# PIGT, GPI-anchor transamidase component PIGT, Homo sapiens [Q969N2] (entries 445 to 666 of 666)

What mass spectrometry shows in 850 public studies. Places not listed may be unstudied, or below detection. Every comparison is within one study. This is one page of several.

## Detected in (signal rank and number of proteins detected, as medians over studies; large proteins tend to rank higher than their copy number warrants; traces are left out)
  adrenal gland | rank 3300 of 6300 (1 study)
  pancreatic tumor | rank 3800 of 8200 (2 studies, 3300 to 4200)
  transplanted colon organoids | rank 3400 of 6700 (1 study)
  LM3 cells | rank 3000 of 5300 (1 study)
  esophagus | rank 3200 of 5900 (2 studies, 2900 to 3500)
  OCI-AML5 cells | rank 3200 of 5900 (1 study)
  SCC13 cells | rank 2800 of 4400 (1 study)
  SD-1 cells | rank 3200 of 5700 (1 study)
  NBL-S cells | rank 2600 of 3900 (1 study)
  kidney | rank 3100 of 5400 (2 studies, 3000 to 3300)
  IGROV1 cells | rank 3000 of 5200 (1 study)
  lung tumor | rank 3500 of 6800 (2 studies)
  EBC-1 cells | rank 3600 of 7100 (1 study)
  2-cell embryo | rank 3300 of 6100 (1 study)
  medulloblastoma tumor | rank 3900 of 8300 (1 study)
  MEG-01 cells | rank 3700 of 7300 (2 studies, 2800 to 4500)
  cardiac organoids | rank 3100 of 5200 (2 studies, 2600 to 3600)
  N/TERT keratinocytes | rank 3000 of 4700 (1 study)
  thyroid gland | rank 2700 of 4000 (1 study)
  Flp-In 293 cells | rank 3800 of 7700 (1 study)
  hippocampal graft (Homo sapiens with Mus musculus) | rank 3800 of 7600 (1 study)
  fibroblasts (Homo sapiens with human cytomegalovirus) | rank 3500 of 6600 (1 study)
  coronary artery endothelial cells | rank 3000 of 4800 (1 study)
  colon | rank 2900 of 4400 (3 studies, 2500 to 3000)
  liver spheroids | rank 3300 of 5900 (1 study)
  HPAF-II cells | rank 3100 of 4900 (1 study)
  lung adenocarcinoma cells | rank 3700 of 7100 (2 studies, 3500 to 3800)
  medulloblastoma | rank 3800 of 7700 (2 studies)
  mesenchymal stem cells | rank 3500 of 6300 (3 studies, 1400 to 3700)
  MFM223 and MDA-MB-231 cells | rank 3600 of 6900 (1 study)
  QBI-293 cells | rank 3700 of 7000 (1 study)
  dermal microvascular endothelial cells | rank 3600 of 6700 (2 studies, 3500 to 3700)
  gingival fibroblasts (Homo sapiens with Human alphaherpesvirus 1) | rank 3200 of 5200 (1 study)
  HEL cells | rank 3200 of 5500 (1 study)
  Jurkat cells | rank 3800 of 7500 (9 studies, middle half 3700 to 3900)
  H4 cells | rank 3200 of 5100 (1 study)
  neural progenitor cells | rank 3800 of 7300 (3 studies, 2300 to 4000)
  RS4;11 cells | rank 3400 of 5800 (1 study)
  pancreas | rank 3500 of 6300 (2 studies, 3400 to 3700)
  lung microvascular endothelial cells | rank 3000 of 4600 (1 study)
  lymphoma cell lines | rank 4300 of 9100 (1 study)
  HFFF-TERT fibroblasts | rank 3700 of 6900 (2 studies, 3500 to 3900)
  stem cell-derived cerebral organoids | rank 3300 of 5600 (1 study)
  fibroblasts (Homo sapiens with Murine respirovirus) | rank 3800 of 7300 (1 study)
  DKFZ-BT40 cells | rank 3400 of 5600 (1 study)
  intracellular in epithelial cells (Pseudomonas aeruginosa with Homo sapiens) | rank 2900 of 4200 (1 study)
  kidney tubular epithelial cells | rank 4300 of 9200 (1 study)
  hTERT RPE-1 cells | rank 4000 of 7800 (2 studies)
  myotubes | rank 3100 of 4800 (1 study)
  MCF7 and T47D cells | rank 3900 of 7400 (1 study)
  BJ-5ta cells | rank 3700 of 6400 (1 study)
  HBEC3-KT cells | rank 3100 of 4600 (1 study)
  heart | rank 3000 of 4400 (1 study)
  liver | rank 3300 of 5100 (5 studies, 1200 to 4500)
  AGS cells | rank 3300 of 5300 (3 studies, 3200 to 4300)
  pluripotent stem cells | rank 3500 of 5600 (1 study)
  RC-K8 cells | rank 4100 of 7800 (1 study)
  CaOV3 cells | rank 3300 of 5000 (1 study)
  HUVEC-CS cells | rank 3600 of 5900 (1 study)
  SW620 cells | rank 3900 of 6800 (3 studies, 3100 to 3900)
  pancreatic neuroendocrine neoplasm | rank 4000 of 7000 (1 study)
  SK-N-BE(2)-C cells | rank 3300 of 4700 (1 study)
  bone marrow plasma cells | rank 3700 of 5900 (1 study)
  Panc 10.05 cells | rank 3500 of 5500 (1 study)
  temporal cortex | rank 3500 of 5300 (1 study)
  iPSC-derived retinal pigment epithelium | rank 4200 of 7600 (1 study)
  CD34+ hematopoietic stem/progenitor cells | rank 4000 of 7000 (1 study)
  SEM cells | rank 4400 of 8100 (1 study)
  tumor | rank 3800 of 6200 (1 study)
  NIH:OVCAR-3 cells | rank 3400 of 4900 (1 study)
  MOLT-4 cells | rank 3800 of 6100 (1 study)
  skin | rank 3500 of 5000 (2 studies, 3300 to 3700)
  A2780 cells | rank 4400 of 7600 (2 studies, 4000 to 4700)
  T-ALL cells | rank 4300 of 7500 (1 study)
  AMO-1 cells | rank 3700 of 5300 (1 study)
  HFFF-TERT fibroblasts (Homo sapiens with Human betaherpesvirus 5) | rank 4300 of 7000 (2 studies, 4000 to 4500)
  HCT-15 cells | rank 3800 of 5400 (1 study)
  VL-17A cells | rank 4100 of 6100 (1 study)
  HaCaT cells (Homo sapiens with Human alphaherpesvirus 1) | rank 4000 of 5800 (1 study)
  K029A cells | rank 4400 of 6600 (1 study)
  MD55A3 cells | rank 4800 of 7700 (1 study)
  renal proximal tubular epithelial cells (Homo sapiens with BK polyomavirus) | rank 4700 of 7500 (1 study)
  urothelial cells | rank 4800 of 7500 (1 study)
  renal proximal tubular epithelial cells | rank 4800 of 7500 (1 study)
  urothelial cells (Homo sapiens with BK polyomavirus) | rank 4800 of 7500 (1 study)
  KBM-7 cells | rank 4800 of 7500 (1 study)
  HFFF-TERT fibroblasts (Homo sapiens with human cytomegalovirus) | rank 4800 of 7300 (1 study)
  OCI-Ly1 cells | rank 5000 of 7900 (1 study)
  pancreatic islets | rank 4700 of 6900 (1 study)
  breast | rank 5000 of 7300 (1 study)

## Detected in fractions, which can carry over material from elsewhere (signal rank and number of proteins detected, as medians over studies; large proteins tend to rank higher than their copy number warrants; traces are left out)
  HEK293T cells, REEP5-positive ER membrane vesicles | rank 110 of 3700 (1 study)
  metastatic melanoma tissue, extracellular vesicles | rank 450 of 6000 (1 study)
  lung adenocarcinoma cell lines, membranes | rank 290 of 2200 (1 study)
  HEK293T cells, microsomes | rank 570 of 6400 (1 study)
  HEK293T cells, SEC61b-positive ER membrane vesicles | rank 330 of 1700 (1 study)
  myeloma cell lines, cell surface | rank 240 of 850 (1 study)
  PNT2 cells, membranes | rank 460 of 3000 (1 study)
  glioblastoma cells, mitochondria-associated membranes | rank 750 of 7500 (1 study)
  SK-BR-3 cells, membranes | rank 490 of 2500 (1 study)
  RPMI 8226 cells, cell surface | rank 540 of 2900 (2 studies, 460 to 630)
  RT4 cells, amyloid fraction | rank 370 of 1300 (1 study)
  SHEP21N cells, membranes | rank 650 of 3200 (1 study)
  SK-N-BE(2)-C cells, plasma membrane | rank 840 of 4900 (1 study)
  DOK cells, migrasomes | rank 570 of 2300 (1 study)
  Caco-2 cells, membranes | rank 630 of 2600 (1 study)
  U2OS cells, mitochondria-enriched membranes | rank 900 of 3900 (1 study)
  AMO-1 cells, cell surface | rank 830 of 3300 (1 study)
  A549 cells, early endosomes (Homo sapiens with Influenza A virus) | rank 1300 of 7400 (1 study)
  PC-3 cells, membranes | rank 1000 of 4600 (1 study)
  umbilical vein endothelial cells, mitochondria | rank 830 of 2900 (1 study)
  SK-N-AS cells, plasma membrane | rank 1100 of 4400 (1 study)
  HCT116 cells, nucleus | rank 1100 of 4700 (1 study)
  IMR-90 cells, insoluble fraction | rank 1600 of 7300 (1 study)
  A549 cells, late endosomes (Homo sapiens with Influenza A virus) | rank 1600 of 7200 (1 study)
  neuroblastoma xenograft, plasma membrane | rank 1300 of 4300 (1 study)
  brain white matter, myelin | rank 1300 of 4600 (1 study)
  HEK293F cells, cytoplasm | rank 1500 of 5700 (1 study)
  Huh7 cells, cytoplasm | rank 1600 of 5700 (1 study)
  HEK293F cells, nucleus | rank 1500 of 5100 (1 study)
  engineered vascular tissue, ECM-enriched extract (guanidine) | rank 2100 of 7800 (1 study)

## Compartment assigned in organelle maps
  endoplasmic reticulum | U2OS cells, Flp-In 293 cells, MRC-5 cells, fibroblasts, HFFF2 cells, liver, HEK293 cells, SGBS adipocytes, THP-1 cells, iNeurons, CFBE41o- cells, A549 cells

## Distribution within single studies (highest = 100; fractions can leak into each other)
  thyroid cancer cells 100, central nervous system cancer cell lines 84, upper aerodigestive tract cancer cell lines 65, kidney cancer cell lines 65, down to haematopoietic and lymphoid cancer cell lines 30
  hepatic stellate cells 100, liver sinusoidal endothelial cells 54, Kupffer cells 38, hepatocytes 28
  HL-60 cells 100, ME-1 cells 74, THP-1 cells 66, MM1 cells 62, down to RS4;11 cells 20
  SK-MEL-3 cells 100, RPMI-7951 cells 97, SH-4 cells 79, SK-MEL-1 cells 51, down to G-361 cells 39
  PLC/PRF/5 cells 100, HLF cells 69, SNU-387 cells 67, SNU-182 cells 58, down to PH5CH hepatocytes 31
  SW1990 cells 100, HPAC cells 79, AsPC-1 cells 52, MIA PaCa-2 cells 42, down to PANC-1 cells 23
  GAMG cells 100, A549 cells 36, LNCaP cells 33, HepG2 cells 25, down to HEK293 cells 8
  PLC/PRF/5 cells 100, HLF cells 69, SNU-387 cells 67, SNU-182 cells 59, down to PH5CM-LTb1 cells 27
  KURAMOCHI cells 100, OVSAHO cells 72, IGROV1 cells 57, JHOC-5 cells 53, down to ES-2 cells 35
  fractions of HEK293T cells: REEP5-positive ER membrane vesicles 100, microsomes 15, whole 7
  fractions of HEK293T cells: SEC61b-positive ER membrane vesicles 100, microsomes 22, whole 9
  fractions of MDA-MB-231 cells: motile vesicles 100, large extracellular vesicles 58, blebbisomes 41, small extracellular vesicles 3

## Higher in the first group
  6 Gy irradiation (48 h) vs untreated, in PBRM1 knockout cells, in human 1BR3-hTERT immortalized fibroblasts: 1.3× (n=2)
  adipogenic differentiation (14 days) vs undifferentiated, in human bone marrow-derived mesenchymal stromal cells expanded in culture: 2.6× (n=5)
  day 25 vs day 0 of differentiation, in human cerebral organoids derived from stem cells: 1.4× (n=4)
  colon tumour vs non-tumour mucosa, in extracellular vesicles isolated from the interstitium of human colon tissue: 1.9× (n=10)
  cortical organoids (BrainPhys medium) vs undifferentiated iPSCs, in 10-week cortical organoids differentiated from human induced pluripotent stem cells vs human induced pluripotent stem cells (UCLiOO017-A-1 line): 1.7× (n=3)
  rosiglitazone vs solvent control, in adipocytes differentiated in culture from stromal vascular fraction cells of human subcutaneous adipose tissue: 2× (n=7)
  doxycycline-induced EWSR1-FLI1 knockdown vs untreated, in human EW-7 Ewing sarcoma cells with doxycycline-inducible EWSR1-FLI1 shRNA: 2× (n=3)
  HSV-1 infection 48 h vs 0 h, in human gingival fibroblasts cultured in vitro: 1.5× (n=3)
  Ngn2-induced neurons (18 days) vs hiPSCs, in human hiPSC-derived Ngn2-induced neurons vs human hiPSCs: 1.6× (n=2)
  day 2 vs day 0 of neuronal differentiation, in H9 human embryonic stem cells differentiating into induced neurons by NGN2 induction: 1.3× (n=2)
  day 4 vs day 0 of neuronal differentiation, in H9 human embryonic stem cells differentiating into induced neurons by NGN2 induction: 1.4× (n=2)
  day 6 vs day 0 of neuronal differentiation, in H9 human embryonic stem cells differentiating into induced neurons by NGN2 induction: 1.4× (n=2)
  day 8 vs day 0 of neuronal differentiation, in H9 human embryonic stem cells differentiating into induced neurons by NGN2 induction: 1.4× (n=2); this study has 3 more such comparisons
  day 17 of differentiation vs day 0, in human induced pluripotent stem cells differentiated into keratinocytes in culture: 2× (n=5)
  day 7 of neuronal differentiation vs undifferentiated iPSCs, in human KOLF2.1J iPSCs differentiated into neurons in culture: 1.6× (n=5)
  day 4 of differentiation vs day 0 iPSCs, in human Ff-I01 iPSCs differentiated into hepatocyte-like cells in 2D culture: 1.4× (n=2)
  day 7 of differentiation vs day 0 iPSCs, in human Ff-I01 iPSCs differentiated into hepatocyte-like cells in 2D culture: 1.7× (n=3)
  day 9 of differentiation vs day 0 iPSCs, in human Ff-I01 iPSCs differentiated into hepatocyte-like cells in 2D culture: 1.8× (n=3)
  day 11 of differentiation vs day 0 iPSCs, in human Ff-I01 iPSCs differentiated into hepatocyte-like cells in 2D culture: 2× (n=3); this study has 3 more such comparisons
  hepatocellular carcinoma tumor vs adjacent non-tumor tissue, in liver tissue from patients with hepatocellular carcinoma: 1.8× (n=124)
  hepatocellular carcinoma tumor vs adjacent non-tumorous liver, in immune cell-depleted cell pellets (tumor, hepatocyte and stromal cells) from liver tissue of patients with hepatocellular carcinoma: 1.7× (n=29)
  PRLX-93936 (500 nM, 10 h) vs DMSO, in human PANC-1 pancreatic cancer cells: 1.6× (n=3)
  long-term zinc treatment vs untreated, in human PC-3 prostate cancer cells: 1.5× (n=3)
  signet ring carcinoma cells vs non-cancerous epithelial cells, in laser-microdissected cells from formalin-fixed prostate tissue of a patient with signet ring cell carcinoma: 2× (n=3)
  day 18 vs day 0 of neuronal induction, 2D culture, in human ReNcell neural stem cells differentiated into neurons: 1.3× (n=2)
  day 8 vs day 0 of neuronal induction, 3D culture, in human ReNcell neural stem cells differentiated into neurons: 1.6× (n=2)
  day 18 vs day 0 of neuronal induction, 3D culture, in human ReNcell neural stem cells differentiated into neurons: 1.9× (n=2)
  retinoic acid (7 days) vs vehicle, in human SH-SY5Y neuroblastoma cells: 1.8× (n=3)
  differentiated vs undifferentiated, wild type, in human SH-SY5Y neuroblastoma cells: 1.5× (n=3)
  retinoic acid in 10% FBS for 6 days vs undifferentiated, in human SH-SY5Y neuroblastoma cells: 2.6× (n=3)
  retinoic acid then retinoic acid plus TPA in 10% FBS for 6 days vs undifferentiated, in human SH-SY5Y neuroblastoma cells: 3.3× (n=3)
  retinoic acid in 3% FBS for 6 days vs undifferentiated, in human SH-SY5Y neuroblastoma cells: 1.6× (n=3)
  retinoic acid then retinoic acid plus TPA in 3% FBS for 6 days vs undifferentiated, in human SH-SY5Y neuroblastoma cells: 2× (n=3)
  differentiation for 10 days vs undifferentiated, wild type, in human SH-SY5Y neuroblastoma cells: 1.8× (n=3)
  MVA infection (12 h) vs mock-infected (12 h), in PMA-differentiated human THP-1 macrophages: 1.5× (n=2)
  MVA infection with cytosine arabinoside (12 h) vs mock-infected (12 h), in PMA-differentiated human THP-1 macrophages: 1.4× (n=2)

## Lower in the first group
  RS-35d (20 µM, 24 h) vs DMSO vehicle, in human BxPC-3 pancreatic ductal adenocarcinoma cells: 3.8× (n=3)
  Plasmax vs DMEM culture medium, in human CRL-1620 brain cancer cells: 1.7× (n=3)
  ATP5MG-tFT vs ILE-Deg-tFT expression, in human HEK293 Flp-In T-REx cells: 1.6× (n=4)
  COX6B1 knockout vs wild type, in human HEK293 cells: 1.7× (n=3)
  25 µM mitragynine (24 h) vs DMSO vehicle, in human HT-29 colorectal adenocarcinoma cells: 2.9× (n=5)
  50 µM mitragynine (24 h) vs DMSO vehicle, in human HT-29 colorectal adenocarcinoma cells: 2.8× (n=5)
  dengue virus 2 infection vs mock, in empty-vector control cells, in human Huh7.5 hepatoma cells transduced with lentivirus: 1.7× (n=5)
  apical-out suspension culture vs Matrigel culture, both in differentiation medium for 6 days, in human jejunal enteroids derived from adult stem cells: 1.8× (n=4)
  RNF19B activation vs non-targeting control, both after CTL019 CAR-T cells, in human JeKo-1 mantle cell lymphoma cells with CRISPR activation: 1.8× (n=3)
  chronic BRAF-inhibitor resistant vs parental, both DMSO-treated, in human K029A melanoma cells: 1.4× (n=3)
  CPYPP (10 µM, 24 h) vs untreated, in human MDA-MB-435 cells: 1.7× (n=2)
  SW620 vs SW480 cells, in human SW620 colorectal adenocarcinoma cells vs human SW480 colorectal adenocarcinoma cells: 1.3× (n=3)
  reconditioning with whole blood vs decellularized, in tissue-engineered human veins: 1.4× (n=15)

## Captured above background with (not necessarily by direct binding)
  HA-calnexin pull-down vs HA tag alone, mock-infected, in anti-HA pull-downs from human A549 cells constitutively expressing HA-tagged proteins: quantified only in CNX mock (n=4)
  NDUFA9 pull-down vs mitochondrial-targeted control, empty vector, DMSO, in streptavidin pull-downs of mitochondrial fractions from human cultured cells expressing TurboID (BF) fusions: 2× (n=3)
  x-alk-TA probe with UV vs without UV, in neutravidin pull-downs of clicked probe-labeled proteins from human epithelial cancer cells: 2.6× (n=4)
  GFP-FIP200 pull-down vs GFP alone, complete medium, in GFP-Trap pull-downs from doxycycline-induced human Flp-In T-REx 293 cells: 2.5× (n=3)
  GFP-FIP200 pull-down vs GFP alone, EBSS starvation for 2 h, in GFP-Trap pull-downs from doxycycline-induced human Flp-In T-REx 293 cells: 4.7× (n=3)
  SH-SZT2 pull-down (starved) vs SH-GFP pull-down, in anti-Strep pull-downs from human HEK293 Flp-In T-REx cells inducibly expressing SH-tagged bait: 44× (n=6)
  wild-type GCase pull-down vs empty vector control, in anti-FLAG pull-downs from human Flp-In T-REx HEK293 cells inducibly expressing V5-FLAG-tagged GCase or empty vector: 4.8× (n=2)
  L444P GCase pull-down vs empty vector control, in anti-FLAG pull-downs from human Flp-In T-REx HEK293 cells inducibly expressing V5-FLAG-tagged GCase or empty vector: 3.9× (n=2)
  SLC6A8 wild-type pull-down vs GFP alone, in Strep-Tactin pull-downs from human HEK293 Jump-In cells expressing Strep-HA tagged bait: quantified only in SLC6A8 WT (n=2)
  Halo-SAP25 del110-119 pull-down vs Halo alone, in Halo-tag affinity purifications from transiently transfected human 293T cells: quantified only in SAP25 del110-119 (n=3)
  ARL6IP1-FAM134B heterodimer (V1-ARL6IP1/V2-FAM134B) pull-down vs Venus control, in GFP-Trap pull-downs from human HEK293T cells transiently expressing split-Venus constructs: 2.5× (n=3)
  FAM134B BiCAP pull-down vs control vector pull-down, in anti-GFP BiCAP pull-downs from human HEK293T cells co-expressing V1 and V2 constructs: 5.4× (n=3)
  FAM134B BiCAP pull-down vs control vector pull-down, both with Torin 1, in anti-GFP BiCAP pull-downs from human HEK293T cells co-expressing V1 and V2 constructs: 6.4× (n=3)
  GPER1-APEX2 proximity labelling vs APEX2-NES control, in streptavidin pull-downs of biotinylated proteins from human HEK293T cells transiently expressing APEX2 fusion proteins: 3.6× (n=3)
  GPER1-APEX2 with estradiol vs APEX2-NES control, in streptavidin pull-downs of biotinylated proteins from human HEK293T cells transiently expressing APEX2 fusion proteins: 5× (n=3)
  Af1521 beads vs empty beads, with wild-type PARP14 expressed, in Af1521 macrodomain pull-downs from human HEK293T cells expressing YFP-PARP14 vs empty control-bead pull-downs from human HEK293T cells expressing YFP-PARP14: quantified only in WT Af1521 (n=5, technical repeats)
  PLD3-FLAG pull-down vs untagged PLD3 control, in anti-FLAG pull-downs from human HEK293T cells co-expressing PLD3 and FICD: quantified only in PLD3-FLAG bait (n=3)
  EMC1-myc (Bpa variants) pull-down vs empty vector control, in anti-myc pull-downs from human HEK293T cells: 3.7× (n=4)
  ER-tag anti-HA IP vs control-tag IP, in human HEK293T cells expressing EMC3-mScarlet epitope-tag constructs: quantified only in ER IP (n=3)
  StcE E447D pull-down vs unenriched lysate, in StcE E447D mucin pull-downs from human K562 leukemia cell lysate vs human K562 leukemia cell lysate: 7× (n=3)
  GFP-TSPN6 pull-down vs GFP alone, in anti-GFP pull-downs from human MCF-7 cells overexpressing GFP-tagged proteins vs anti-GFP pull-downs from human MCF-7 cells overexpressing GFP: quantified only in GFP-TSPN6 (n=4)
  Ac4GalNAz-labelled pull-down vs vehicle (DMSO) pull-down, in streptavidin pull-downs of newly synthesized extracellular matrix proteins from human NCI-H358 lung carcinoma cells grown in decellularized rat lung scaffolds: 2.5× (n=3)
  OP-1 probe (10 µM) vs null probe (20 µM), in biotin-azide Neutravidin pull-downs of photo-crosslinked probe-labelled proteins from human SJSA-1 cells: quantified only in OP-1 probe (n=4)
  probe PP-2 vs parent compound without probe, in biotin-neutravidin enrichments of photo-crosslinked, clicked proteins from human SJSA-1 osteosarcoma cells: quantified only in probe (n=4)
  NS4A BioID vs negative control, in BioID proximity-labelled proteins from human T-REx HEK293 cells: 10× (n=4)
  NS4B BioID vs negative control, in BioID proximity-labelled proteins from human T-REx HEK293 cells: 4.8× (n=4)
  GFP-FAM134B pull-down vs GFP alone, in anti-GFP pull-downs from human U2OS cells: quantified only in FAM134B DMSO (n=3)

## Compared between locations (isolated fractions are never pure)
  density fraction 4 (endo-lysosomal-enriched EVs) vs fraction 1 (plasma membrane-enriched EVs), in extracellular vesicles isolated by density gradient from postmortem brain tissue of individuals with Alzheimer's disease: 2.7× higher (n=8)
  density fraction 7 (mitochondria-enriched EVs) vs fraction 4 (endo-lysosomal-enriched EVs), in extracellular vesicles isolated by density gradient from postmortem brain tissue of individuals with Alzheimer's disease: 2.3× higher (n=8)
  membrane/organelle fraction vs cytosol, resting cells, in Homo sapiens CD4+ T cells: 2.8× higher (n=3)
  isolated cerebral vessels vs bulk cortical tissue, in cortical brain tissue of healthy adult humans: 2.7× higher (n=4)
  microsomes vs cell lysate, in human HEK293T cells expressing cleavable epitope-tagged REEP5: 2× higher (n=3)
  microsomes vs cell lysate, in human HEK293T cells expressing cleavable epitope-tagged SEC61b: 2.1× higher (n=3)
  hepatic stellate cells vs hepatocytes, in Homo sapiens: 3.8× higher (n=3)
  HepG2 cells vs PH5CH hepatocytes, in Homo sapiens: 1.6× higher (n=3)
  KURAMOCHI vs NIHOVCAR3 cells, in Homo sapiens: 2.3× higher (n=6)
  KURAMOCHI vs CAOV3 cells, in Homo sapiens: 2× higher (n=6)
  liver sinusoidal endothelial cells vs hepatocytes, in Homo sapiens: 1.9× higher (n=3)
  MoVes vs small EVs, in extracellular vesicles from human MDA-MB-231 breast cancer cells: 39× higher (n=3)
  nucleus vs cytosol, in human neural stem cells: 2× higher (n=4)